== Negative-mode lipid profile of the canine hemangiosarcoma cell line Den-HSA (rows 1–151 of 303) ==

Den-HSA is a canine hemangiosarcoma cell line, a tumour of endothelial origin, maintained in RPMI 1640 with fetal bovine serum. Its lipids were extracted with methyl-tert-butyl ether and profiled by reversed-phase LC-MS in negative ion mode. The study surveyed lipid composition across canine cancer lines to find markers of susceptibility to ferroptosis, which depends on peroxidation of polyunsaturated phospholipids.

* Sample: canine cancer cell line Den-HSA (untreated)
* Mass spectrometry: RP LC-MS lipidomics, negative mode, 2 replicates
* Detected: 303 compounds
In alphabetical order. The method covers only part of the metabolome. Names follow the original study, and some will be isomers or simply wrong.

* Arachidonic acid
* CL 16:0_16:0_18:1_18:1
* CL 16:0_16:0_18:1_20:4 (tentative)
* CL 16:0_16:1_18:1_18:1
* CL 16:0_18:0_18:1_18:1
* CL 16:0_18:1_18:1_18:1
* CL 16:0_18:1_18:1_20:4 (tentative)
* CL 16:1_16:1_18:1_22:4 (tentative)
* CL 16:1_18:1_18:1_18:1
* CL 16:1_18:1_18:1_18:2
* CL 16:1_18:1_18:2_18:2
* CL 16:1_18:1_18:2_20:4
* CL 18:1_18:1_18:1_18:1
* CL 18:1_18:1_18:1_18:2
* CL 18:1_18:1_18:1_20:4 (tentative)  found in 1 of 2
* CL 18:1_18:1_18:2_18:2
* CL 18:1_18:1_18:2_20:4 (tentative)
* CL 18:1_18:2_18:2_18:2
* CL 18:1_18:2_18:2_20:4
* DHA
* Eicosenoic acid
* EPA
* FA 18:1
* FA 18:2
* FA 22:4
* LPC 16:0
* LPC 16:1
* LPC 18:0
* LPC 18:1
* LPE 16:0
* LPE 18:0
* LPE 18:1
* LPE 20:4
* LPE 22:4
* LPE 22:5
* LPE O-18:1
* LPE P-16:0
* LPE P-20:0
* LPG 18:1
* LPG 22:6
* LPI 18:0
* LPI 18:1
* LPI 20:3  found in 1 of 2
* LPI 20:4
* LPS 18:1
* Palmitic acid
* PC 14:0_16:0
* PC 14:0_16:1
* PC 14:1_20:4
* PC 15:0_16:0
* PC 15:0_16:1
* PC 15:1_16:1
* PC 15:1_18:2
* PC 16:0_16:0
* PC 16:0_16:1
* PC 16:0_17:1
* PC 16:0_18:0
* PC 16:0_18:1
* PC 16:0_18:3
* PC 16:0_20:0
* PC 16:0_20:3
* PC 16:0_20:4
* PC 16:0_20:5
* PC 16:0_22:1
* PC 16:0_22:6
* PC 16:0_24:1
* PC 16:1_16:1
* PC 16:1_17:1
* PC 16:1_18:1
* PC 16:1_18:2
* PC 16:1_18:3
* PC 16:1_20:4
* PC 16:1_20:5
* PC 16:1_22:6
* PC 17:0_18:0
* PC 17:1_18:1
* PC 17:1_20:2
* PC 17:1_20:4
* PC 18:0_18:1
* PC 18:0_18:3
* PC 18:0_18:4
* PC 18:0_20:4
* PC 18:0_20:5
* PC 18:0_22:3
* PC 18:0_22:4
* PC 18:0_22:5
* PC 18:0_22:6
* PC 18:1_18:1
* PC 18:1_18:2
* PC 18:1_19:0
* PC 18:1_19:1
* PC 18:1_20:1
* PC 18:1_20:2
* PC 18:1_20:4
* PC 18:1_20:5
* PC 18:1_22:1
* PC 18:1_22:2
* PC 18:1_22:4
* PC 18:1_22:5
* PC 18:1_22:6
* PC 18:1_24:1
* PC 18:1_24:2
* PC 19:0_20:2
* PC 20:1_20:3
* PC 20:3_20:4
* PC 20:4_20:4
* PC 20:4_22:5
* PC 20:4_22:6
* PC O-16:0/14:0
* PC O-16:0/16:0
* PC O-16:0/16:1
* PC O-16:0/20:4
* PC O-16:0/22:1
* PC O-16:1/18:1
* PC O-18:0/16:0
* PC O-18:0/18:1
* PC O-18:0/20:4
* PC O-18:0/22:1
* PC O-18:0/22:4
* PC O-18:1/16:0
* PC O-18:1/16:1
* PC O-18:1/20:4
* PC O-20:0/16:0
* PC O-22:0/16:0
* PC P-16:0/16:0
* PC P-16:0/20:4
* PC P-16:1/18:1
* PC P-16:1/20:4
* PC P-16:1/22:4
* PC P-18:1/20:4
* PE 14:0_20:4
* PE 16:0/16:0
* PE 16:0_16:1
* PE 16:0_17:1
* PE 16:0_18:0
* PE 16:0_18:1
* PE 16:0_20:3
* PE 16:0_20:4
* PE 16:0_20:5
* PE 16:0_22:6
* PE 16:1_18:1
* PE 16:1_18:2
* PE 16:1_20:3
* PE 16:1_20:4
* PE 16:1_20:5
* PE 16:1_22:6
* PE 17:0_18:0
* PE 17:0_20:3
* PE 17:0_20:4
* PE 17:1_18:1
* PE 18:0_18:1

Ether-linked and plasmalogen forms make up about half of the identified phosphatidylethanolamines. Peroxidation of such lipids has been implicated in ferroptosis. Cardiolipins with linoleoyl (18:2) and arachidonoyl (20:4) chains are detected, some only tentatively.